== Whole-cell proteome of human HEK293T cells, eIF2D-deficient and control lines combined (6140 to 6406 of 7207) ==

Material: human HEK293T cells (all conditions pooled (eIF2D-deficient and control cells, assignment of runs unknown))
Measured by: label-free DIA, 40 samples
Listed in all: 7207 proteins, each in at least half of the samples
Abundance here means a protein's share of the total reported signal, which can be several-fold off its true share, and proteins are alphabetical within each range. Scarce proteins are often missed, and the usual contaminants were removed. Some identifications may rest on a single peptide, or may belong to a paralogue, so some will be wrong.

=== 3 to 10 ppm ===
gene_name	accession	name
AADAT	Q8N5Z0	Kynurenine/alpha-aminoadipate aminotransferase, mitochondrial
ACAD8	Q9UKU7	Isobutyryl-CoA dehydrogenase, mitochondrial
ADAM9	Q13443	Disintegrin and metalloproteinase domain-containing protein 9
ADAT1	Q9BUB4	tRNA-specific adenosine deaminase 1
ADGRE5	P48960	Adhesion G protein-coupled receptor E5
AMOTL1	Q8IY63	Angiomotin-like protein 1
ANKRD26	Q9UPS8	Ankyrin repeat domain-containing protein 26
AP4B1	Q9Y6B7	AP-4 complex subunit beta-1
APPL2	Q8NEU8	DCC-interacting protein 13-beta
ARFGEF3	Q5TH69	Brefeldin A-inhibited guanine nucleotide-exchange protein 3
ARHGAP11A	Q6P4F7	Rho GTPase-activating protein 11A
ARHGAP21	Q5T5U3	Rho GTPase-activating protein 21
ARHGAP22	Q7Z5H3	Rho GTPase-activating protein 22
ARHGEF10/ARHGEF10L	O15013	Rho guanine nucleotide exchange factor 10
ASAP1	Q9ULH1	Arf-GAP with SH3 domain, ANK repeat and PH domain-containing protein 1
ATF6B	Q99941	Cyclic AMP-dependent transcription factor ATF-6 beta
ATG4A	Q8WYN0	Cysteine protease ATG4A
ATP8A1	Q9Y2Q0	Phospholipid-transporting ATPase IA
B2M	P61769	Beta-2-microglobulin
BAG1	Q99933	BAG family molecular chaperone regulator 1
BANP	Q8N9N5	Protein BANP
BBS2	Q9BXC9	BBSome complex member BBS2
BBS4	Q96RK4	BBSome complex member BBS4
BCDIN3D	Q7Z5W3	RNA 5'-monophosphate methyltransferase
BCL2L1	Q07817	Bcl-2-like protein 1
BICRA	Q9NZM4	BRD4-interacting chromatin-remodeling complex-associated protein
BLOC1S6	Q9UL45	Biogenesis of lysosome-related organelles complex 1 subunit 6
BLTP3A	Q6BDS2	Bridge-like lipid transfer protein family member 3A
BMI1	P35226	Polycomb complex protein BMI-1
C1orf174	Q8IYL3	UPF0688 protein C1orf174
CAMKV	Q8NCB2	CaM kinase-like vesicle-associated protein
CASZ1	Q86V15	Zinc finger protein castor homolog 1
CCDC174	Q6PII3	Coiled-coil domain-containing protein 174
CCDC186	Q7Z3E2	Coiled-coil domain-containing protein 186
CCDC88C	Q9P219	Protein Daple
CCNY	Q8ND76	Cyclin-Y
CDK8	P49336	Cyclin-dependent kinase 8
CECR2	Q9BXF3	Chromatin remodeling regulator CECR2
CENPK	Q9BS16	Centromere protein K
CENPP	Q6IPU0	Centromere protein P
CEP250	Q9BV73	Centrosome-associated protein CEP250
CES3	Q6UWW8	Carboxylesterase 3
CIBAR1	A1XBS5	CBY1-interacting BAR domain-containing protein 1
CNNM2	Q9H8M5	Metal transporter CNNM2
CNTN1	Q12860	Contactin-1
CREB5	Q02930	Cyclic AMP-responsive element-binding protein 5
DCLK1	O15075	Serine/threonine-protein kinase DCLK1
DEF6	Q9H4E7	Differentially expressed in FDCP 6 homolog
DEPDC1B	Q8WUY9	DEP domain-containing protein 1B
DEPDC7	Q96QD5	DEP domain-containing protein 7
DGKH	Q86XP1	Diacylglycerol kinase eta
DHRS1	Q96LJ7	Dehydrogenase/reductase SDR family member 1
DNA2	P51530	DNA replication ATP-dependent helicase/nuclease DNA2
DNAJC12	Q9UKB3	DnaJ homolog subfamily C member 12
DNAJC6	O75061	Auxilin
DNM3	Q9UQ16	Dynamin-3
DOCK4	Q8N1I0	Dedicator of cytokinesis protein 4
DOCK9	Q9BZ29	Dedicator of cytokinesis protein 9
DOT1L	Q8TEK3	Histone-lysine N-methyltransferase, H3 lysine-79 specific
DUSP22	Q9NRW4	Dual specificity protein phosphatase 22
DYNLT3	P51808	Dynein light chain Tctex-type 3
EIF4EBP1	Q13541	Eukaryotic translation initiation factor 4E-binding protein 1
EP400P1/EP400	Q6ZTU2	Putative EP400-like protein
EPB41L5	Q9HCM4	Band 4.1-like protein 5
EPHB4	P54760	Ephrin type-B receptor 4
ERBB2	P04626	Receptor tyrosine-protein kinase erbB-2
ETFRF1	Q6IPR1	Electron transfer flavoprotein regulatory factor 1
ETNK1	Q9HBU6	Ethanolamine kinase 1
ETV3	P41162	ETS translocation variant 3
FAM210B	Q96KR6	Protein FAM210B, mitochondrial
FAM98C	Q17RN3	Protein FAM98C
FARP2	O94887	FERM, ARHGEF and pleckstrin domain-containing protein 2
FBXO4	Q9UKT5	F-box only protein 4
FBXO45	P0C2W1	F-box/SPRY domain-containing protein 1
FDX1	P10109	Adrenodoxin, mitochondrial
FEM1B	Q9UK73	Protein fem-1 homolog B
FER	P16591	Tyrosine-protein kinase Fer
FGD1	P98174	FYVE, RhoGEF and PH domain-containing protein 1
FOXP4	Q8IVH2	Forkhead box protein P4
FZR1	Q9UM11	Fizzy-related protein homolog
GALNT13	Q8IUC8	Polypeptide N-acetylgalactosaminyltransferase 13
GALT	P07902	Galactose-1-phosphate uridylyltransferase
GIPC2	Q8TF65	PDZ domain-containing protein GIPC2
GNAI3	P08754	Guanine nucleotide-binding protein G(i) subunit alpha-3
GORAB	Q5T7V8	RAB6-interacting golgin
GPR107	Q5VW38	Protein GPR107
GPRIN1	Q7Z2K8	G protein-regulated inducer of neurite outgrowth 1
GREB1L	Q9C091	GREB1-like protein
GTF3C6	Q969F1	General transcription factor 3C polypeptide 6
GZF1	Q9H116	GDNF-inducible zinc finger protein 1
HASPIN	Q8TF76	Serine/threonine-protein kinase haspin
HCFC2	Q9Y5Z7	Host cell factor 2
HERC1	Q15751	Probable E3 ubiquitin-protein ligase HERC1
HLA-B	P01889	HLA class I histocompatibility antigen, B alpha chain
HOMER2	Q9NSB8	Homer protein homolog 2
HSF2	Q03933	Heat shock factor protein 2
IBTK	Q9P2D0	Inhibitor of Bruton tyrosine kinase
IFITM3	Q01628	Interferon-induced transmembrane protein 3
IFT172	Q9UG01	Intraflagellar transport protein 172 homolog
IFT20	Q8IY31	Intraflagellar transport protein 20 homolog
IL17RA	Q96F46	Interleukin-17 receptor A
ING5/ING4	Q8WYH8	Inhibitor of growth protein 5
INTS6L	Q5JSJ4	Integrator complex subunit 6-like
IP6K1	Q92551	Inositol hexakisphosphate kinase 1
IST1	P53990	IST1 homolog
ITM2C	Q9NQX7	Integral membrane protein 2C
ITPR1	Q14643	Inositol 1,4,5-trisphosphate-gated calcium channel ITPR1
JMY	Q8N9B5	Junction-mediating and -regulatory protein
JOSD1	Q15040	Josephin-1
KANK1	Q14678	KN motif and ankyrin repeat domain-containing protein 1
KANSL1	Q7Z3B3	KAT8 regulatory NSL complex subunit 1
KANSL3	Q9P2N6	KAT8 regulatory NSL complex subunit 3
KAT2A	Q92830	Histone acetyltransferase KAT2A
KAT5	Q92993	Histone acetyltransferase KAT5
KCTD18	Q6PI47	BTB/POZ domain-containing protein KCTD18
KDM3A	Q9Y4C1	Lysine-specific demethylase 3A
KIF3B	O15066	Kinesin-like protein KIF3B
KLHL20	Q9Y2M5	Kelch-like protein 20
KMT2D	O14686	Histone-lysine N-methyltransferase 2D
KPTN	Q9Y664	KICSTOR complex protein kaptin
LATS1	O95835	Serine/threonine-protein kinase LATS1
LETMD1	Q6P1Q0	LETM1 domain-containing protein 1
LHX2/LHX9	P50458	LIM/homeobox protein Lhx2
LLGL2	Q6P1M3	LLGL scribble cell polarity complex component 2
LRCH1	Q9Y2L9	Leucine-rich repeat and calponin homology domain-containing protein 1
LRCH4	O75427	Leucine-rich repeat and calponin homology domain-containing protein 4
LSM11	P83369	U7 snRNA-associated Sm-like protein LSm11
MAN1A2	O60476	Mannosyl-oligosaccharide 1,2-alpha-mannosidase IB
MAN2A2	P49641	Alpha-mannosidase 2x
MED22	Q15528	Mediator of RNA polymerase II transcription subunit 22
MED7	O43513	Mediator of RNA polymerase II transcription subunit 7
MEGF8	Q7Z7M0	Multiple epidermal growth factor-like domains protein 8
MEIS3P1/MEIS3	A6NDR6	Putative homeobox protein Meis3-like 1
MEX3B	Q6ZN04	RNA-binding protein MEX3B
MFSD10	Q14728	Major facilitator superfamily domain-containing protein 10
MICALL2	Q8IY33	MICAL-like protein 2
MID1IP1	Q9NPA3	Mid1-interacting protein 1
MIGA1	Q8NAN2	Mitoguardin 1
MINDY1	Q8N5J2	Ubiquitin carboxyl-terminal hydrolase MINDY-1
MPV17	P39210	Mitochondrial inner membrane protein Mpv17
MRC2	Q9UBG0	C-type mannose receptor 2
MRPL42	Q9Y6G3	Large ribosomal subunit protein mL42
MRPS33	Q9Y291	Small ribosomal subunit protein mS33
MRTFA	Q969V6	Myocardin-related transcription factor A
MTERF4	Q7Z6M4	Transcription termination factor 4, mitochondrial
MTIF3	Q9H2K0	Translation initiation factor IF-3, mitochondrial
MTM1	Q13496	Myotubularin
MTNAP1	Q9BSJ5	Mitochondrial nucleoid-associated protein 1
MXI1	P50539	Max-interacting protein 1
MXRA7	P84157	Matrix-remodeling-associated protein 7
MYO19	Q96H55	Unconventional myosin-XIX
MYO9A/MYO9B	B2RTY4	Unconventional myosin-IXa
MYO9B	Q13459	Unconventional myosin-IXb
MZT2A	Q6P582	Mitotic-spindle organizing protein 2A
N4BP1	O75113	NEDD4-binding protein 1
NAPRT	Q6XQN6	Nicotinate phosphoribosyltransferase
NAT8L	Q8N9F0	N-acetylaspartate synthetase
NCOA3	Q9Y6Q9	Nuclear receptor coactivator 3
NEK1	Q96PY6	Serine/threonine-protein kinase Nek1
NFYC	Q13952	Nuclear transcription factor Y subunit gamma
NRCAM	Q92823	Neuronal cell adhesion molecule
NUDT6	P53370	Nucleoside diphosphate-linked moiety X motif 6
PCDH7	O60245	Protocadherin-7
PCIF1	Q9H4Z3	mRNA (2'-O-methyladenosine-N(6)-)-methyltransferase
PDLIM2	Q96JY6	PDZ and LIM domain protein 2
PDLIM4	P50479	PDZ and LIM domain protein 4
PHC1	P78364	Polyhomeotic-like protein 1
PIGBOS1	A0A0B4J2F0	Protein PIGBOS1
PLCD3	Q8N3E9	1-phosphatidylinositol 4,5-bisphosphate phosphodiesterase delta-3
PLEKHO1	Q53GL0	Pleckstrin homology domain-containing family O member 1
PNPLA2	Q96AD5	Patatin-like phospholipase domain-containing protein 2
POC5	Q8NA72	Centrosomal protein POC5
POU3F2	P20265	POU domain, class 3, transcription factor 2
PPOX	P50336	Protoporphyrinogen oxidase
PPP1R9A	Q9ULJ8	Neurabin-1
PPP2R3C	Q969Q6	Serine/threonine-protein phosphatase 2A regulatory subunit B'' subunit gamma
PPP3CC	P48454	Serine/threonine-protein phosphatase 2B catalytic subunit gamma isoform
PRADC1	Q9BSG0	Protease-associated domain-containing protein 1
PRXL2B	Q8TBF2	Prostamide/prostaglandin F synthase
PSTK	Q8IV42	L-seryl-tRNA(Sec) kinase
PTOV1	Q86YD1	Prostate tumor-overexpressed gene 1 protein
PTPN12	Q05209	Tyrosine-protein phosphatase non-receptor type 12
PTPRK	Q15262	Receptor-type tyrosine-protein phosphatase kappa
PYGO2	Q9BRQ0	Pygopus homolog 2
RAB3C	Q96E17	Ras-related protein Rab-3C
RALGAPA2	Q2PPJ7	Ral GTPase-activating protein subunit alpha-2
RAP2C	Q9Y3L5	Ras-related protein Rap-2c
RBBP9	O75884	Serine hydrolase RBBP9
RBM47	A0AV96	RNA-binding protein 47
REEP6	Q96HR9	Receptor expression-enhancing protein 6
REXO1	Q8N1G1	RNA exonuclease 1 homolog
RIPK4	P57078	Receptor-interacting serine/threonine-protein kinase 4
RMI1	Q9H9A7	RecQ-mediated genome instability protein 1
RNF170	Q96K19	E3 ubiquitin-protein ligase RNF170
RNF31	Q96EP0	E3 ubiquitin-protein ligase RNF31
RNF34	Q969K3	E3 ubiquitin-protein ligase RNF34
RNFT1	Q5M7Z0	E3 ubiquitin-protein ligase RNFT1
RPP21	Q9H633	Ribonuclease P protein subunit p21
RPUSD1	Q9UJJ7	RNA pseudouridylate synthase domain-containing protein 1
RTN4RL2	Q86UN3	Reticulon-4 receptor-like 2
SALL2	Q9Y467	Sal-like protein 2
SAV1	Q9H4B6	Protein salvador homolog 1
SCAPER	Q9BY12	S phase cyclin A-associated protein in the endoplasmic reticulum
SCNM1	Q9BWG6	Sodium channel modifier 1
SEC61A2	Q9H9S3	Protein transport protein Sec61 subunit alpha isoform 2
SECISBP2	Q96T21	Selenocysteine insertion sequence-binding protein 2
SETMAR	Q53H47	Histone-lysine N-methyltransferase SETMAR
SFMBT2	Q5VUG0	Scm-like with four MBT domains protein 2
SH2B1	Q9NRF2	SH2B adapter protein 1
SH3GL3	Q99963	Endophilin-A3
SHB	Q15464	SH2 domain-containing adapter protein B
SIAE	Q9HAT2	Sialate O-acetylesterase
SIPA1L2	Q9P2F8	Signal-induced proliferation-associated 1-like protein 2
SIX1	Q15475	Homeobox protein SIX1
SLC25A38	Q96DW6	Mitochondrial glycine transporter
SLC35B3	Q9H1N7	Adenosine 3'-phospho 5'-phosphosulfate transporter 2
SLC36A1	Q7Z2H8	Proton-coupled amino acid transporter 1
SLC6A8	P48029	Sodium- and chloride-dependent creatine transporter 1
SLC7A6	Q92536	Y+L amino acid transporter 2
SLF2	Q8IX21	SMC5-SMC6 complex localization factor protein 2
SMAD2	Q15796	Mothers against decapentaplegic homolog 2
SMARCD3/SMARCD2/SMARCD1	Q6STE5	SWI/SNF-related matrix-associated actin-dependent regulator of chromatin subfamily D member 3
SNX14	Q9Y5W7	Sorting nexin-14
SNX24	Q9Y343	Sorting nexin-24
SPG11	Q96JI7	Spatacsin
SPIRE1	Q08AE8	Protein spire homolog 1
SPPL2B	Q8TCT7	Signal peptide peptidase-like 2B
SYP	P08247	Synaptophysin
TAF3	Q5VWG9	Transcription initiation factor TFIID subunit 3
TBC1D2B	Q9UPU7	TBC1 domain family member 2B
TBX3	O15119	T-box transcription factor TBX3
TEPSIN	Q96N21	AP-4 complex accessory subunit Tepsin
TFDP1	Q14186	Transcription factor Dp-1
TFPT	P0C1Z6	TCF3 fusion partner
TGOLN2	O43493	Trans-Golgi network integral membrane protein 2
THAP12	O43422	52 kDa repressor of the inhibitor of the protein kinase
TIGD2	Q4W5G0	Tigger transposable element-derived protein 2
TMED8	Q6PL24	Protein TMED8
TMEM135	Q86UB9	Transmembrane protein 135
TMEM63B	Q5T3F8	Mechanosensitive cation channel TMEM63B
TNRC18	O15417	Trinucleotide repeat-containing gene 18 protein
TOMM7	Q9P0U1	Mitochondrial import receptor subunit TOM7 homolog
TPBG	Q13641	Trophoblast glycoprotein
TPGS1	Q6ZTW0	Tubulin polyglutamylase complex subunit 1
TRMT13	Q9NUP7	tRNA:m(4)X modification enzyme TRM13 homolog
TRNAU1AP	Q9NX07	tRNA selenocysteine 1-associated protein 1
TTC7B	Q86TV6	Tetratricopeptide repeat protein 7B
TUBGCP5	Q96RT8	Gamma-tubulin complex component 5
VPS13D	Q5THJ4	Intermembrane lipid transfer protein VPS13D
WASHC2C	Q9Y4E1	WASH complex subunit 2C
WDR62	O43379	WD repeat-containing protein 62
WWOX	Q9NZC7	WW domain-containing oxidoreductase
WWP1	Q9H0M0	NEDD4-like E3 ubiquitin-protein ligase WWP1
ZBTB7A	O95365	Zinc finger and BTB domain-containing protein 7A
ZCCHC2	Q9C0B9	Zinc finger CCHC domain-containing protein 2
ZFYVE26	Q68DK2	Zinc finger FYVE domain-containing protein 26
ZMYND11	Q15326	Zinc finger MYND domain-containing protein 11
ZNF189	O75820	Zinc finger protein 189
ZNF277	Q9NRM2	Zinc finger protein 277
ZNF362	Q5T0B9	Zinc finger protein 362
ZNF444	Q8N0Y2	Zinc finger protein 444
ZNF516	Q92618	Zinc finger protein 516
ZNF579	Q8NAF0	Zinc finger protein 579
ZNF589	Q86UQ0	Zinc finger protein 589
ZNF592	Q92610	Zinc finger protein 592
ZNF771	Q7L3S4	Zinc finger protein 771
ZNF800	Q2TB10	Zinc finger protein 800